IMPA1, Inositol monophosphatase 1, Homo sapiens (entries 1 to 242 of 968)

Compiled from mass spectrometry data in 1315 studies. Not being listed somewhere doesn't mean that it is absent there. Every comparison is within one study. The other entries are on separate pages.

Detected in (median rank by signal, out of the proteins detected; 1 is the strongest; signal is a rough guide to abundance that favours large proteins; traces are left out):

• 2-cell embryo | no. 210 of 6100 (1 study)
• germinal vesicle oocytes | no. 250 of 6000 (1 study)
• brainstem | no. 220 of 4000 (1 study)
• sperm | no. 210 of 2600 (9 studies, middle half 91 to 300)
• semen | no. 200 of 1300 (2 studies, 130 to 270)
• intestinal organoid monolayers (Homo sapiens with microbial community) | no. 460 of 6300 (1 study)
• iPSC-derived dopaminergic neurons | no. 580 of 8800 (1 study)
• iPSC-derived midbrain dopaminergic neurons | no. 540 of 6800 (2 studies, 490 to 600)
• differentiated neurons | no. 390 of 3200 (1 study)
• cartilage chondrocytes | no. 390 of 3100 (1 study)
• blastocyst | no. 530 of 5800 (1 study)
• lymphoma cell lines | no. 670 of 9100 (1 study)
• skin-derived mast cells | no. 450 of 4100 (1 study)
• articular chondrocytes | no. 610 of 7200 (1 study)
• dentate gyrus | no. 500 of 4900 (1 study)
• occipital cortex | no. 450 of 3800 (1 study)
• LPS141 cells | no. 610 of 6600 (1 study)
• medulla oblongata | no. 410 of 2900 (1 study)
• substantia nigra | no. 440 of 3200 (4 studies, 260 to 660)
• olfactory bulb | no. 430 of 3000 (2 studies, 320 to 540)
• cerebral cortex | no. 580 of 5500 (5 studies, 270 to 1100)
• white matter | no. 410 of 2600 (5 studies, 200 to 1100)
• dorsolateral prefrontal cortex | no. 440 of 2800 (1 study)
• testis | no. 520 of 3900 (2 studies, 430 to 600)
• cardiac organoids | no. 600 of 5200 (2 studies, 550 to 660)
• brain | no. 570 of 4700 (5 studies, 210 to 1700)
• TT cells | no. 760 of 8100 (1 study)
• pheochromocytoma cells | no. 510 of 3600 (1 study)
• frontal cortex | no. 510 of 3500 (6 studies, 340 to 1100)
• iPSC-derived neuronal cells | no. 760 of 7600 (1 study)
• iPSC-derived neurons | no. 710 of 6800 (6 studies, 390 to 2300)
• left atrium | no. 640 of 5300 (1 study)
• telencephalic organoids | no. 680 of 5900 (1 study)
• right atrium | no. 650 of 5200 (2 studies, 600 to 700)
• prefrontal cortex | no. 650 of 5100 (2 studies, 180 to 1100)
• tear fluid | no. 480 of 2700 (6 studies, 250 to 710)
• induced neurons | no. 700 of 5900 (5 studies, 440 to 890)
• KM12SM cells | no. 750 of 6700 (1 study)
• skin mast cells | no. 500 of 2900 (1 study)
• iPSC-derived retinal pigment epithelium | no. 820 of 7600 (1 study)
• hippocampus | no. 610 of 4100 (4 studies, 540 to 1500)
• left ventricle | no. 670 of 5000 (5 studies, 400 to 1900)
• KG-1 cells | no. 760 of 6000 (1 study)
• lens | no. 290 of 880 (2 studies, 230 to 350)
• adipose tissue mast cells | no. 540 of 3000 (1 study)
• Panc-1 cells | no. 740 of 5600 (8 studies, middle half 580 to 930)
• parietal cortex | no. 610 of 3700 (1 study)
• iPSC-derived midbrain progenitor cells | no. 820 of 6700 (1 study)
• colon goblet cells | no. 820 of 6800 (1 study)
• H460 cells | no. 810 of 6500 (1 study)
• anterior lens capsule | no. 740 of 5500 (1 study)
• KURAMOCHI cells | no. 720 of 5100 (1 study)
• right ventricle myocardium | no. 530 of 2600 (1 study)
• soleus muscle | no. 710 of 4700 (2 studies, 480 to 930)
• DU145 cells | no. 830 of 6200 (2 studies, 800 to 850)
• B cells | no. 570 of 2900 (3 studies, 490 to 620)
• cholangiocytes | no. 910 of 7500 (1 study)
• uterine fluid | no. 520 of 2400 (1 study)
• temporal lobe | no. 650 of 3800 (1 study)
• upper respiratory tract swabs (Homo sapiens with Severe acute respiratory syndrome coronavirus 2) | no. 370 of 1200 (1 study)
• neuroepithelial stem cells | no. 610 of 3200 (1 study)
• pancreatic cancer cell lines | no. 640 of 3500 (1 study)
• H1299 cells | no. 930 of 7300 (3 studies, 470 to 1300)
• epithelial cells | no. 580 of 2900 (1 study)
• Merkel cell carcinoma xenograft tumor (Homo sapiens with Mus musculus) | no. 1100 of 11000 (1 study)
• chronic lymphocytic leukemia cells | no. 680 of 3800 (3 studies, 300 to 790)
• CD4+CCR6+ T cells | no. 780 of 5000 (1 study)
• A549-hACE2 cells (Homo sapiens with Severe acute respiratory syndrome coronavirus 2) | no. 910 of 6700 (1 study)
• UPMM2 cells | no. 620 of 3000 (1 study)
• LP-1 cells | no. 1000 of 8100 (1 study)
• heart | no. 600 of 2800 (5 studies, 430 to 1100)
• A549-hACE2 cells | no. 940 of 6700 (1 study)
• T cells | no. 700 of 3700 (7 studies, 520 to 1500)
• colon cancer cells | no. 910 of 6100 (1 study)
• COR-L24 cells | no. 1100 of 8500 (1 study)
• prostate cancer organoids | no. 990 of 7100 (1 study)
• naive B cells | no. 680 of 3300 (2 studies, 470 to 880)
• myocardium | no. 630 of 2800 (1 study)
• interventricular septum | no. 880 of 5400 (1 study)
• oocytes | no. 520 of 1900 (1 study)
• PC-3 cells | no. 950 of 6400 (9 studies, middle half 850 to 1000)
• K029A cells | no. 970 of 6600 (1 study)
• sweat | no. 360 of 920 (2 studies, 350 to 380)
• WaGa cells (Homo sapiens with Merkel cell polyomavirus) | no. 770 of 4200 (1 study)
• mammary xenograft tumor (Homo sapiens with Mus musculus) | no. 1100 of 8100 (1 study)
• A2780 cells | no. 950 of 6100 (4 studies, 850 to 1100)
• SH-SY5Y cells | no. 1000 of 7100 (16 studies, middle half 890 to 1300)
• stem cell-derived islets | no. 840 of 4700 (1 study)
• pancreatic neuroendocrine neoplasm | no. 1000 of 7000 (1 study)
• heart left ventricle | no. 690 of 3100 (5 studies, 580 to 1300)
• NCI-H2030 cells | no. 930 of 5600 (2 studies, 790 to 1100)
• naive T cells | no. 920 of 5400 (1 study)
• neurons | no. 940 of 5800 (1 study)
• hTERT RPE-1 cells | no. 1100 of 7100 (3 studies, 710 to 2800)
• UPMM3 cells | no. 710 of 3200 (1 study)
• hESC-derived organoids | no. 1100 of 7200 (1 study)
• ES-2 cells | no. 870 of 4800 (1 study)
• retina | no. 800 of 4100 (2 studies, 680 to 920)
• MOLM-13 cells | no. 880 of 4800 (4 studies, 630 to 1100)
• type 1 skeletal muscle fibers | no. 550 of 1900 (1 study)
• amygdala | no. 530 of 1700 (1 study)
• stem cell-derived cardiomyocyte aggregates | no. 800 of 4000 (1 study)
• double-positive cells | no. 980 of 5800 (1 study)
• pancreatic islets | no. 890 of 4700 (3 studies, 840 to 2000)
• medulloblastoma tumor | no. 1200 of 8300 (1 study)
• peripheral blood mononuclear cells | no. 1000 of 5900 (5 studies, 650 to 1100)
• HCC38 cells | no. 400 of 960 (1 study)
• MV4-11 cells | no. 1000 of 6300 (6 studies, 620 to 1700)
• patient-derived tumoroids | no. 1100 of 6600 (1 study)
• gingival fibroblasts (Homo sapiens with Human alphaherpesvirus 1) | no. 940 of 5200 (1 study)
• RC-K8 cells | no. 1200 of 7800 (1 study)
• NIH:OVCAR-3 cells | no. 930 of 4900 (1 study)
• osteoblasts | no. 1100 of 7100 (1 study)
• medulloblastoma | no. 1200 of 7700 (2 studies, 1100 to 1200)
• THP-1 macrophages (Homo sapiens with Vaccinia virus) | no. 1100 of 7200 (1 study)
• monocyte-derived mature dendritic cells (Homo sapiens with Human alphaherpesvirus 1) | no. 840 of 3900 (1 study)
• HEK293A cells | no. 900 of 4400 (1 study)
• OCI-AML2 cells | no. 980 of 5200 (2 studies, 570 to 1400)
• mature monocyte-derived dendritic cells (Homo sapiens with human herpesvirus 1) | no. 830 of 3800 (1 study)
• vagina (microbial community with Homo sapiens) | no. 310 of 520 (1 study)
• hippocampal graft (Homo sapiens with Mus musculus) | no. 1200 of 7600 (1 study)
• WM239A cells | no. 1200 of 7200 (1 study)
• memory T cells | no. 1000 of 5500 (1 study)
• Jurkat cells | no. 1100 of 5900 (18 studies, middle half 840 to 1500)
• WM-266-4 cells | no. 690 of 2500 (1 study)
• neural stem cells | no. 1300 of 8400 (2 studies, 1000 to 1500)
• 92-1 cells | no. 760 of 2900 (1 study)
• blood neutrophils | no. 860 of 3800 (9 studies, middle half 720 to 990)
• jejunal enterocytes | no. 1100 of 6200 (1 study)
• meninges | no. 730 of 2800 (2 studies, 580 to 880)
• thoracic aorta | no. 1200 of 6800 (1 study)
• leukemic stem/progenitor cells | no. 1200 of 7800 (1 study)
• mature monocyte-derived dendritic cells | no. 860 of 3800 (1 study)
• HT-29 cells | no. 1200 of 7500 (5 studies, 920 to 1500)
• cerebellar white matter | no. 420 of 890 (1 study)
• KM12C cells | no. 1200 of 6800 (1 study)
• mobilized peripheral blood CD34+ cells | no. 1300 of 8300 (1 study)
• H1688 cells | no. 660 of 2200 (1 study)
• UPMD2 cells | no. 800 of 3200 (1 study)
• iPSC-derived cortical neurons | no. 1100 of 5500 (2 studies, 830 to 1300)
• neutrophils | no. 800 of 3100 (4 studies, 470 to 1100)
• platelets | no. 810 of 3100 (7 studies, 280 to 1100)
• CD8+ T cell clones | no. 770 of 2800 (1 study)
• HUVEC-CS cells | no. 1100 of 5900 (1 study)
• KCNR cells | no. 1400 of 8700 (1 study)
• type 2 skeletal muscle fibers | no. 640 of 1900 (1 study)
• LS180 cells | no. 1500 of 11000 (1 study)
• PANC-1 and stellate cell co-culture | no. 690 of 2200 (1 study)
• MKL-1 cells (Homo sapiens with Merkel cell polyomavirus) | no. 920 of 3900 (1 study)
• aortic valve | no. 910 of 3800 (1 study)
• SeAx cells | no. 870 of 3500 (1 study)
• NB1 cells | no. 1300 of 8300 (2 studies, 1000 to 1700)
• NBL-S cells | no. 920 of 3900 (1 study)
• intermediate monocytes | no. 950 of 4100 (1 study)
• nasal secretions | no. 550 of 1400 (1 study)
• cerebellum | no. 910 of 3700 (5 studies, 580 to 1300)
• premotor cortex | no. 900 of 3700 (1 study)
• skin | no. 870 of 3400 (9 studies, middle half 690 to 1100)
• cardiac microtissue | no. 860 of 3300 (1 study)
• glomeruli | no. 940 of 4000 (2 studies, 730 to 1200)
• THP-1 macrophages | no. 950 of 4000 (10 studies, middle half 810 to 1100)
• RS4;11 cells | no. 1100 of 5800 (1 study)
• HCT116 cells | no. 1100 of 5100 (34 studies, middle half 860 to 1300)
• BJ-5ta cells | no. 1200 of 6400 (1 study)
• OCI-Ly1 cells | no. 1300 of 7900 (1 study)
• EA.hy926 cells | no. 1300 of 7900 (2 studies, 1200 to 1500)
• retinal pigment epithelium | no. 1300 of 7100 (1 study)
• SW620 cells | no. 1300 of 6700 (4 studies, 830 to 1700)
• Hs68 cells | no. 520 of 1200 (1 study)
• iPSC-derived astrocytes | no. 1300 of 6900 (3 studies, 960 to 2200)
• PeTa cells | no. 930 of 3700 (1 study)
• CD4+ CAR-T cells | no. 1100 of 5100 (1 study)
• jejunal mucosa | no. 1200 of 6400 (1 study)
• OV81.2 cells | no. 1300 of 7200 (1 study)
• colorectal adenoma | no. 1100 of 5200 (2 studies, 1000 to 1200)
• monocyte-derived mature dendritic cells (Homo sapiens with Human alphaherpesvirus 2) | no. 970 of 3900 (1 study)
• melanoma | no. 1300 of 7300 (3 studies, 700 to 2300)
• T24 cells | no. 1000 of 4400 (4 studies, 290 to 1500)
• placenta barrier model | no. 1300 of 7000 (1 study)
• Huh7 cells | no. 1300 of 7300 (10 studies, middle half 1200 to 2300)
• pancreatic β-like cell spheroids | no. 760 of 2400 (1 study)
• olfactory mucosa | no. 910 of 3300 (1 study)
• RKO cells | no. 1100 of 5200 (9 studies, middle half 1000 to 1200)
• CD4+ T cells | no. 1100 of 5200 (4 studies, 820 to 4000)
• Caki-1 cells | no. 840 of 2800 (2 studies, 690 to 980)
• regulatory T cells | no. 890 of 3100 (1 study)
• dorsal subventricular zone | no. 450 of 770 (1 study)
• ocular surface | no. 640 of 1600 (1 study)
• BT40 cells | no. 1100 of 4600 (1 study)
• articular cartilage | no. 1000 of 3800 (2 studies, 410 to 1600)
• A375 cells | no. 1200 of 5900 (14 studies, middle half 1200 to 1400)
• gingival crevicular fluid (Homo sapiens with microbial community) | no. 800 of 2500 (1 study)
• CD34+ hematopoietic stem/progenitor cells | no. 1300 of 7000 (1 study)
• CD3+ T cells | no. 900 of 3100 (1 study)
• CD8+ CAR-T cells | no. 1300 of 6400 (1 study)
• SK-MEL-28 cells | no. 1400 of 7000 (2 studies, 900 to 1800)
• OVCAR-8 cells | no. 1300 of 6000 (3 studies, 1100 to 2000)
• microglia | no. 1400 of 7200 (1 study)
• MOLT-4 cells | no. 1200 of 5600 (2 studies, 1100 to 1300)
• CD8+ T cells | no. 840 of 2600 (3 studies, 520 to 920)
• mesangial cells | no. 1400 of 6800 (1 study)
• ileum | no. 970 of 3500 (1 study)
• red blood cells | no. 470 of 840 (1 study)
• tear fluid and conjunctival cells | no. 540 of 1100 (1 study)
• DKFZ-BT40 cells | no. 1200 of 5600 (1 study)
• sputum | no. 840 of 2600 (1 study)
• motor cortex | no. 910 of 3000 (1 study)
• ERα-CALUX cells | no. 1100 of 4700 (1 study)
• QBI-293 cells | no. 1400 of 7000 (1 study)
• KM12 cells | no. 1100 of 4300 (1 study)
• MAST109 cells | no. 1500 of 8700 (1 study)
• conventional CD4+ T cells | no. 910 of 3000 (1 study)
• KG-1a cells | no. 1300 of 6000 (1 study)
• IGROV1 cells | no. 1200 of 5200 (1 study)
• limbal epithelial stem cells | no. 1100 of 4100 (1 study)
• iris | no. 880 of 2800 (1 study)
• THP-1 cells | no. 1100 of 4400 (17 studies, middle half 990 to 1300)
• cervical squamous cell carcinoma cells | no. 1300 of 6300 (1 study)
• monocyte-derived mature dendritic cells | no. 1000 of 3900 (1 study)
• UMRC-2 cells | no. 830 of 2400 (1 study)
• HLE-B3 cells | no. 1200 of 4600 (1 study)
• bronchoalveolar lavage fluid | no. 750 of 2000 (3 studies, 370 to 2100)
• SW1463 cells | no. 1600 of 8600 (1 study)
• colon submucosa/wall | no. 930 of 3000 (1 study)
• NLF cells | no. 1000 of 3600 (1 study)
• iPSC-derived astrocytes (Homo sapiens with JC polyomavirus) | no. 1500 of 7600 (1 study)
• U251 cells | no. 1300 of 5400 (3 studies, 910 to 1600)
• skeletal muscle | no. 780 of 2100 (17 studies, middle half 550 to 950)
• neural progenitor cells | no. 1400 of 6500 (4 studies, 1200 to 1500)
• MFM223 and MDA-MB-231 cells | no. 1400 of 6900 (1 study)
• ME-1 cells | no. 1300 of 5800 (1 study)
• PSN1 cells | no. 1600 of 8900 (1 study)
• infrarenal aorta | no. 830 of 2300 (1 study)
• A549 cells (Homo sapiens with Influenza A virus) | no. 1400 of 7100 (4 studies, 850 to 2800)
• peripheral blood leukocytes | no. 1100 of 4100 (1 study)
• medial ganglionic eminence | no. 480 of 760 (1 study)
• HCCLM3 cells | no. 1300 of 5800 (1 study)
• NCI-H660 cells | no. 1700 of 9500 (1 study)
• A549 cells | no. 1400 of 6300 (28 studies, middle half 1200 to 1700)
• umbilical cord blood | no. 820 of 2200 (1 study)
• KMS-34 cells | no. 1200 of 4700 (1 study)
• OCI-AML3 cells | no. 1200 of 4300 (3 studies, 990 to 1500)